**Whole-cell proteome of human U2OS osteosarcoma cells with inducible CSNK2A1 (rows 1–225 of 2710)**

Human U2OS osteosarcoma cells were engineered to express, on tetracycline induction, HA-tagged CSNK2A1, the catalytic alpha subunit of protein kinase CK2 (CSNK2). The kinase was either wild type or a triple mutant (V66A/H160D/I174A) that resists the ATP-competitive CK2 inhibitor CX-4945 (silmitasertib). Cells were grown in light, medium or heavy SILAC media and treated with vehicle or CX-4945, then combined and digested without phosphopeptide enrichment. This page pools all of those conditions into a single unenriched profile of the cells' protein content.

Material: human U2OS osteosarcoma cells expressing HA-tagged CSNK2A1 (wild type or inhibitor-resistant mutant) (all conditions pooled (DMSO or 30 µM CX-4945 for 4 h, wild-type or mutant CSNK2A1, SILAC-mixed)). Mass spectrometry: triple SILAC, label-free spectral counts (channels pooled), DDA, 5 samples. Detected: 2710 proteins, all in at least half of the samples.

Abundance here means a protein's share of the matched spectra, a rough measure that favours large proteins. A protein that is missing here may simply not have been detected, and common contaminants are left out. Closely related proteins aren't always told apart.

| rank | gene name | name | amount (%) |
| --- | --- | --- | --- |
| 1 | ACTB/POTEKP | Actin, cytoplasmic 1 | 1.3 |
| 2 | PLEC | Plectin | 1.2 |
| 3 | ENO1/ENO3 | Alpha-enolase | 0.86 |
| 4 | EEF1A1/EEF1A1P5 | Elongation factor 1-alpha 1 | 0.78 |
| 5 | AHNAK | Neuroblast differentiation-associated protein AHNAK | 0.76 |
| 6 | TUBA1A | Tubulin alpha-1A chain | 0.74 |
| 7 | TUBB4B | Tubulin beta-4B chain | 0.72 |
| 8 | MYH9 | Myosin-9 | 0.71 |
| 9 | PKM/PKLR | Pyruvate kinase PKM | 0.71 |
| 10 | FLNA | Filamin-A | 0.6 |
| 11 | ACTN1 | Alpha-actinin-1 | 0.56 |
| 12 | HSP90AA1 | Heat shock protein HSP 90-alpha | 0.53 |
| 13 | CLTC | Clathrin heavy chain 1 | 0.52 |
| 14 | HSPA8/HSPA2 | Heat shock cognate 71 kDa protein | 0.5 |
| 15 | LGALS1 | Galectin-1 | 0.5 |
| 16 | EEF2 | Elongation factor 2 | 0.47 |
| 17 | PRKDC | DNA-dependent protein kinase catalytic subunit | 0.44 |
| 18 | HSPD1 | 60 kDa heat shock protein, mitochondrial | 0.4 |
| 19 | ANXA2P2/ANXA2 | Putative annexin A2-like protein | 0.39 |
| 20 | TLN1 | Talin-1 | 0.39 |
| 21 | VCP | Transitional endoplasmic reticulum ATPase | 0.37 |
| 22 | FASN | Fatty acid synthase | 0.37 |
| 23 | H2BC12/H2BC12L/H2BC5/… | Histone H2B type 1-K | 0.36 |
| 24 | SPTBN1 | Spectrin beta chain, non-erythrocytic 1 | 0.34 |
| 25 | ATP5F1B | ATP synthase F(1) complex subunit beta, mitochondrial | 0.31 |
| 26 | HSP90AB1/HSP90AB3P | Heat shock protein HSP 90-beta | 0.31 |
| 27 | HSPA4 | Heat shock 70 kDa protein 4 | 0.31 |
| 28 | HSPA9 | Stress-70 protein, mitochondrial | 0.3 |
| 29 | TPI1 | Triosephosphate isomerase | 0.29 |
| 30 | UBA1 | Ubiquitin-like modifier-activating enzyme 1 | 0.28 |
| 31 | CSE1L | Exportin-2 | 0.28 |
| 32 | KPNB1 | Importin subunit beta-1 | 0.27 |
| 33 | HSPA5 | Endoplasmic reticulum chaperone BiP | 0.26 |
| 34 | FLNB | Filamin-B | 0.25 |
| 35 | SPTAN1 | Spectrin alpha chain, non-erythrocytic 1 | 0.25 |
| 36 | LRPPRC | Leucine-rich PPR motif-containing protein, mitochondrial | 0.25 |
| 37 | H4C1 | Histone H4 | 0.25 |
| 38 | PGK1/PGK2 | Phosphoglycerate kinase 1 | 0.25 |
| 39 | YWHAE | 14-3-3 protein epsilon | 0.24 |
| 40 | LMNA | Prelamin-A/C | 0.24 |
| 41 | PPIAL4E/PPIAL4H/PPIAL4C/… | Peptidyl-prolyl cis-trans isomerase A-like 4E | 0.24 |
| 42 | HNRNPA2B1 | Heterogeneous nuclear ribonucleoproteins A2/B1 | 0.24 |
| 43 | CCT3 | T-complex protein 1 subunit gamma | 0.23 |
| 44 | MSN | Moesin | 0.23 |
| 45 | DYNC1H1 | Cytoplasmic dynein 1 heavy chain 1 | 0.23 |
| 46 | HSPB1 | Heat shock protein beta-1 | 0.23 |
| 47 | FKBP4 | Peptidyl-prolyl cis-trans isomerase FKBP4 | 0.23 |
| 48 | ACTN4 | Alpha-actinin-4 | 0.22 |
| 49 | MDH2 | Malate dehydrogenase, mitochondrial | 0.22 |
| 50 | HSPH1 | Heat shock protein 105 kDa | 0.21 |
| 51 | GDI2 | Rab GDP dissociation inhibitor beta | 0.21 |
| 52 | YWHAZ | 14-3-3 protein zeta/delta | 0.21 |
| 53 | ALDOA | Fructose-bisphosphate aldolase A | 0.21 |
| 54 | XRCC6 | X-ray repair cross-complementing protein 6 | 0.21 |
| 55 | GSTP1 | Glutathione S-transferase P | 0.21 |
| 56 | CFL1 | Cofilin-1 | 0.2 |
| 57 | LDHA | L-lactate dehydrogenase A chain | 0.2 |
| 58 | ANXA5 | Annexin A5 | 0.2 |
| 59 | HSP90B1/HSP90B2P | Endoplasmin | 0.19 |
| 60 | VCL | Vinculin | 0.19 |
| 61 | LDHB/LDHC/LDHAL6A | L-lactate dehydrogenase B chain | 0.19 |
| 62 | ANXA1 | Annexin A1 | 0.19 |
| 63 | ATP5F1A | ATP synthase F(1) complex subunit alpha, mitochondrial | 0.19 |
| 64 | GCN1 | Stalled ribosome sensor GCN1 | 0.19 |
| 65 | CCT2 | T-complex protein 1 subunit beta | 0.19 |
| 66 | HNRNPK | Heterogeneous nuclear ribonucleoprotein K | 0.19 |
| 67 | SF3B1 | Splicing factor 3B subunit 1 | 0.19 |
| 68 | CCT4 | T-complex protein 1 subunit delta | 0.19 |
| 69 | PRPF8 | Pre-mRNA-processing-splicing factor 8 | 0.19 |
| 70 | RPL4 | Large ribosomal subunit protein uL4 | 0.18 |
| 71 | RACK1 | Small ribosomal subunit protein RACK1 | 0.18 |
| 72 | DNM1L | Dynamin-1-like protein | 0.18 |
| 73 | NPM1 | Nucleophosmin | 0.18 |
| 74 | NONO | Non-POU domain-containing octamer-binding protein | 0.18 |
| 75 | CCT5 | T-complex protein 1 subunit epsilon | 0.18 |
| 76 | HNRNPM | Heterogeneous nuclear ribonucleoprotein M | 0.18 |
| 77 | EEF1G | Elongation factor 1-gamma | 0.18 |
| 78 | TCP1 | T-complex protein 1 subunit alpha | 0.18 |
| 79 | CALR | Calreticulin | 0.17 |
| 80 | HSPA1A/HSPA1B | Heat shock 70 kDa protein 1A | 0.17 |
| 81 | TUBB6 | Tubulin beta-6 chain | 0.17 |
| 82 | IMPDH2 | Inosine-5'-monophosphate dehydrogenase 2 | 0.17 |
| 83 | RPS3 | Small ribosomal subunit protein uS3 | 0.17 |
| 84 | MTHFD1 | C-1-tetrahydrofolate synthase, cytoplasmic | 0.17 |
| 85 | TFRC | Transferrin receptor protein 1 | 0.17 |
| 86 | EPRS1 | Bifunctional glutamate/proline--tRNA ligase | 0.17 |
| 87 | EIF4A1 | Eukaryotic initiation factor 4A-I | 0.16 |
| 88 | CANX | Calnexin | 0.16 |
| 89 | DHX9 | ATP-dependent RNA helicase A | 0.16 |
| 90 | EEF1D | Elongation factor 1-delta | 0.16 |
| 91 | PTBP1 | Polypyrimidine tract-binding protein 1 | 0.16 |
| 92 | EIF4G1 | Eukaryotic translation initiation factor 4 gamma 1 | 0.16 |
| 93 | HNRNPA1/HNRNPA1L2 | Heterogeneous nuclear ribonucleoprotein A1 | 0.16 |
| 94 | XRCC5 | X-ray repair cross-complementing protein 5 | 0.16 |
| 95 | HNRNPU | Heterogeneous nuclear ribonucleoprotein U | 0.16 |
| 96 | ATIC | Bifunctional purine biosynthesis protein ATIC | 0.16 |
| 97 | TARS3/TARS1 | Threonine--tRNA ligase 2, cytoplasmic | 0.15 |
| 98 | NASP | Nuclear autoantigenic sperm protein | 0.15 |
| 99 | KPNA2 | Importin subunit alpha-1 | 0.15 |
| 100 | PA2G4 | Proliferation-associated protein 2G4 | 0.15 |
| 101 | ACLY | ATP-citrate synthase | 0.15 |
| 102 | PPP2R1A | Serine/threonine-protein phosphatase 2A 65 kDa regulatory subunit A alpha isoform | 0.15 |
| 103 | PDIA6 | Protein disulfide-isomerase A6 | 0.15 |
| 104 | LMNB1 | Lamin-B1 | 0.15 |
| 105 | HADHA | Trifunctional enzyme subunit alpha, mitochondrial | 0.15 |
| 106 | PARP1 | Poly [ADP-ribose] polymerase 1 | 0.15 |
| 107 | GOT1 | Aspartate aminotransferase, cytoplasmic | 0.15 |
| 108 | PDIA3 | Protein disulfide-isomerase A3 | 0.15 |
| 109 | HNRNPH1 | Heterogeneous nuclear ribonucleoprotein H | 0.15 |
| 110 | RAN | GTP-binding nuclear protein Ran | 0.14 |
| 111 | DARS1 | Aspartate--tRNA ligase, cytoplasmic | 0.14 |
| 112 | DDX1 | ATP-dependent RNA helicase DDX1 | 0.14 |
| 113 | SNRNP200 | U5 small nuclear ribonucleoprotein 200 kDa helicase | 0.14 |
| 114 | DPYSL2 | Dihydropyrimidinase-related protein 2 | 0.14 |
| 115 | TKT | Transketolase | 0.14 |
| 116 | GANAB | Neutral alpha-glucosidase AB | 0.14 |
| 117 | HNRNPL | Heterogeneous nuclear ribonucleoprotein L | 0.14 |
| 118 | CCT6A | T-complex protein 1 subunit zeta | 0.14 |
| 119 | SRSF1 | Serine/arginine-rich splicing factor 1 | 0.14 |
| 120 | MAP4 | Microtubule-associated protein 4 | 0.14 |
| 121 | NME2P1/NME2 | Putative nucleoside diphosphate kinase | 0.14 |
| 122 | MATR3 | Matrin-3 | 0.14 |
| 123 | TAGLN2 | Transgelin-2 | 0.14 |
| 124 | NES | Nestin | 0.14 |
| 125 | VDAC2 | Non-selective voltage-gated ion channel VDAC2 | 0.14 |
| 126 | CAPN2 | Calpain-2 catalytic subunit | 0.14 |
| 127 | PABPC1/PABPC1L/PABPC5/… | Polyadenylate-binding protein 1 | 0.14 |
| 128 | DDX39B | Spliceosome RNA helicase DDX39B | 0.14 |
| 129 | ANXA6 | Annexin A6 | 0.14 |
| 130 | CCT8 | T-complex protein 1 subunit theta | 0.14 |
| 131 | PSMD2 | 26S proteasome non-ATPase regulatory subunit 2 | 0.14 |
| 132 | PPP1CA | Serine/threonine-protein phosphatase PP1-alpha catalytic subunit | 0.13 |
| 133 | NCL | Nucleolin | 0.13 |
| 134 | CCT7 | T-complex protein 1 subunit eta | 0.13 |
| 135 | USP5 | Ubiquitin carboxyl-terminal hydrolase 5 | 0.13 |
| 136 | AARS1 | Alanine--tRNA ligase, cytoplasmic | 0.13 |
| 137 | TOP2A | DNA topoisomerase 2-alpha | 0.13 |
| 138 | P4HB | Protein disulfide-isomerase | 0.13 |
| 139 | PRDX1 | Peroxiredoxin-1 | 0.13 |
| 140 | YBX1/YBX2 | Y-box-binding protein 1 | 0.13 |
| 141 | IQGAP1 | Ras GTPase-activating-like protein IQGAP1 | 0.13 |
| 142 | PFN1 | Profilin-1 | 0.13 |
| 143 | IPO7 | Importin-7 | 0.13 |
| 144 | CLIC1 | Chloride intracellular channel protein 1 | 0.13 |
| 145 | DDX21 | Nucleolar RNA helicase 2 | 0.13 |
| 146 | TRIM28 | Transcription intermediary factor 1-beta | 0.13 |
| 147 | AHCY | Adenosylhomocysteinase | 0.13 |
| 148 | GPI | Glucose-6-phosphate isomerase | 0.13 |
| 149 | CTPS1/CTPS2 | CTP synthase 1 | 0.12 |
| 150 | DDB1 | DNA damage-binding protein 1 | 0.12 |
| 151 | XPO1 | Exportin-1 | 0.12 |
| 152 | ILF3 | Interleukin enhancer-binding factor 3 | 0.12 |
| 153 | RPL7A | Large ribosomal subunit protein eL8 | 0.12 |
| 154 | RARS1 | Arginine--tRNA ligase, cytoplasmic | 0.12 |
| 155 | DDX5 | Probable ATP-dependent RNA helicase DDX5 | 0.12 |
| 156 | CNDP2 | Cytosolic non-specific dipeptidase | 0.12 |
| 157 | IPO5 | Importin-5 | 0.12 |
| 158 | CLIC4 | Chloride intracellular channel protein 4 | 0.12 |
| 159 | PLIN3 | Perilipin-3 | 0.12 |
| 160 | STIP1 | Stress-induced-phosphoprotein 1 | 0.12 |
| 161 | SND1 | Staphylococcal nuclease domain-containing protein 1 | 0.12 |
| 162 | RPSA | Small ribosomal subunit protein uS2 | 0.12 |
| 163 | SLC25A5/SLC25A31 | ADP/ATP translocase 2 | 0.12 |
| 164 | RPN1 | Dolichyl-diphosphooligosaccharide--protein glycosyltransferase subunit 1 | 0.12 |
| 165 | SF3B3 | Splicing factor 3B subunit 3 | 0.12 |
| 166 | PPA1 | Inorganic pyrophosphatase | 0.12 |
| 167 | DHRS2 | Dehydrogenase/reductase SDR family member 2, mitochondrial | 0.11 |
| 168 | PLS3 | Plastin-3 | 0.11 |
| 169 | NPEPPSL1/NPEPPS | Puromycin-sensitive aminopeptidase-like protein | 0.11 |
| 170 | ERP29 | Endoplasmic reticulum resident protein 29 | 0.11 |
| 171 | EIF3B | Eukaryotic translation initiation factor 3 subunit B | 0.11 |
| 172 | GARS1 | Glycine--tRNA ligase | 0.11 |
| 173 | YWHAQ | 14-3-3 protein theta | 0.11 |
| 174 | LARS1 | Leucine--tRNA ligase, cytoplasmic | 0.11 |
| 175 | RPL7 | Large ribosomal subunit protein uL30 | 0.11 |
| 176 | TNPO1 | Transportin-1 | 0.11 |
| 177 | NCAPD2 | Condensin complex subunit 1 | 0.11 |
| 178 | PRDX3 | Thioredoxin-dependent peroxide reductase, mitochondrial | 0.11 |
| 179 | EIF2S1 | Eukaryotic translation initiation factor 2 subunit 1 | 0.11 |
| 180 | VDAC1 | Non-selective voltage-gated ion channel VDAC1 | 0.11 |
| 181 | VARS1 | Valine--tRNA ligase | 0.11 |
| 182 | PPIB | Peptidyl-prolyl cis-trans isomerase B | 0.11 |
| 183 | PHB2 | Prohibitin-2 | 0.11 |
| 184 | ATP1A1/ATP1A3 | Sodium/potassium-transporting ATPase subunit alpha-1 | 0.11 |
| 185 | EIF4G2 | Eukaryotic translation initiation factor 4 gamma 2 | 0.11 |
| 186 | MCM7 | DNA replication licensing factor MCM7 | 0.11 |
| 187 | GMPS | GMP synthase [glutamine-hydrolyzing] | 0.11 |
| 188 | FSCN1 | Fascin | 0.11 |
| 189 | TUFM | Elongation factor Tu, mitochondrial | 0.11 |
| 190 | GOT2 | Aspartate aminotransferase, mitochondrial | 0.11 |
| 191 | TUBB8B/TUBB | Tubulin beta 8B | 0.11 |
| 192 | PAICS | Bifunctional phosphoribosylaminoimidazole carboxylase/phosphoribosylaminoimidazole succinocarboxamide synthetase | 0.11 |
| 193 | CAND1 | Cullin-associated NEDD8-dissociated protein 1 | 0.11 |
| 194 | RPN2 | Dolichyl-diphosphooligosaccharide--protein glycosyltransferase subunit 2 | 0.11 |
| 195 | ESYT1 | Extended synaptotagmin-1 | 0.11 |
| 196 | EIF3A | Eukaryotic translation initiation factor 3 subunit A | 0.11 |
| 197 | MCM3 | DNA replication licensing factor MCM3 | 0.1 |
| 198 | PCBP1 | Poly(rC)-binding protein 1 | 0.1 |
| 199 | IARS1 | Isoleucine--tRNA ligase, cytoplasmic | 0.1 |
| 200 | RPL6 | Large ribosomal subunit protein eL6 | 0.1 |
| 201 | HNRNPD | Heterogeneous nuclear ribonucleoprotein D0 | 0.1 |
| 202 | COPA | Coatomer subunit alpha | 0.1 |
| 203 | PDCD6IP | Programmed cell death 6-interacting protein | 0.1 |
| 204 | RNH1 | Ribonuclease inhibitor | 0.1 |
| 205 | QARS1 | Glutamine--tRNA ligase | 0.1 |
| 206 | HNRNPR | Heterogeneous nuclear ribonucleoprotein R | 0.1 |
| 207 | CAPN1 | Calpain-1 catalytic subunit | 0.099 |
| 208 | PSMD1 | 26S proteasome non-ATPase regulatory subunit 1 | 0.099 |
| 209 | SFPQ | Splicing factor, proline- and glutamine-rich | 0.099 |
| 210 | RPS4Y1/RPS4X/RPS4Y2 | Small ribosomal subunit protein eS4, Y isoform 1 | 0.099 |
| 211 | G3BP1 | Ras GTPase-activating protein-binding protein 1 | 0.099 |
| 212 | ACO2 | Aconitate hydratase, mitochondrial | 0.099 |
| 213 | RPLP0/RPLP0P6 | Large ribosomal subunit protein uL10 | 0.098 |
| 214 | H2AC4/H2AC11/H2AC7/… | Histone H2A type 1-B/E | 0.098 |
| 215 | CAP1 | Adenylyl cyclase-associated protein 1 | 0.098 |
| 216 | PCNA | Proliferating cell nuclear antigen | 0.097 |
| 217 | KHSRP | Far upstream element-binding protein 2 | 0.097 |
| 218 | CAD | Multifunctional protein CAD | 0.097 |
| 219 | EEF1A2 | Elongation factor 1-alpha 2 | 0.095 |
| 220 | PGD | 6-phosphogluconate dehydrogenase, decarboxylating | 0.095 |
| 221 | RPS3A | Small ribosomal subunit protein eS1 | 0.095 |
| 222 | HDGF | Hepatoma-derived growth factor | 0.095 |
| 223 | SLC3A2 | Amino acid transporter heavy chain SLC3A2 | 0.095 |
| 224 | PHB1 | Prohibitin 1 | 0.095 |
| 225 | FUBP1 | Far upstream element-binding protein 1 | 0.095 |

The most frequently detected proteins are typical of a proliferating adherent cell line. They include glycolytic enzymes (GAPDH, alpha-enolase, pyruvate kinase PKM, triosephosphate isomerase, phosphoglycerate kinase 1), cytoskeletal proteins (actin, plectin, filamins, tubulins, myosin-9, alpha-actinin-1) and chaperones (HSP90, HSC70, HSP60, BiP). The values are each protein's percentage share of all spectra in the pooled data, not absolute amounts. Where gene names are grouped, they reflect peptides shared between related proteins. The first-listed name, such as the testis-specific GAPDHS or a Y-linked ribosomal isoform, is therefore not necessarily the form present.